# Macaca mulatta ATP2B1 (Calcium-transporting ATPase)

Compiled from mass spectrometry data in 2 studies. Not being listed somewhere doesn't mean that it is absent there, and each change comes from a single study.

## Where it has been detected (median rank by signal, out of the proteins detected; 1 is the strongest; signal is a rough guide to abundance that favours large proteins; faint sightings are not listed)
  supramarginal gyrus: no. 190 of 6200 (1 study)
  frontal pole: no. 200 of 6000 (1 study)
  hippocampus: no. 210 of 5800 (1 study)
  superior temporal gyrus: no. 280 of 6000 (1 study)
  entorhinal cortex: no. 150 of 1300 (1 study)
  dorsolateral prefrontal cortex: no. 190 of 1100 (1 study)
  primary visual cortex: no. 340 of 1200 (1 study)
  hypothalamus: no. 920 of 6100 (1 study)
  carotid artery: no. 830 of 4500 (1 study)
  lung: no. 1100 of 6200 (1 study)
  fallopian tube: no. 1100 of 6400 (1 study)
  femoral artery: no. 860 of 3500 (1 study)
  ovary: no. 980 of 4400 (1 study)
  stomach: no. 1300 of 6600 (1 study)
  duodenum: no. 1200 of 5900 (1 study)
  pituitary gland: no. 1800 of 7200 (1 study)
  thyroid gland: no. 1500 of 5000 (1 study)
  aortic arch: no. 1500 of 4800 (1 study)
  facial skin: no. 1400 of 3400 (1 study)
  spleen: no. 2000 of 6400 (1 study)
  ileocecum: no. 1900 of 5300 (1 study)
  uterus: no. 2300 of 4800 (1 study)
  kidney: no. 2600 of 5900 (1 study)
  thymus: no. 2900 of 6800 (1 study)
  cecum: no. 2800 of 6500 (1 study)
  pancreas: no. 2600 of 5300 (1 study)
  skin of back: no. 2700 of 5300 (1 study)
  adrenal gland: no. 4000 of 7100 (1 study)